Title: metQ (ABC-type transport system, methionine-specific substrate-binding lipoprotein) in Clostridioides difficile

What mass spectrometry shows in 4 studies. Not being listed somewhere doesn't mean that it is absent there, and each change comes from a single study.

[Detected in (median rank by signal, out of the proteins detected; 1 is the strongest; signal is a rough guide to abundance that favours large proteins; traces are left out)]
cultured cells: #760 of 1600 (3 studies, 660 to 790)
cultured cells (Clostridioides difficile with Agathobacter rectalis): #900 of 1700 (1 study)

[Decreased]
spores vs vegetative cells [spores of Clostridioides difficile 630 vs vegetative cells of Clostridioides difficile 630 grown in culture]: 1.6× (n=3)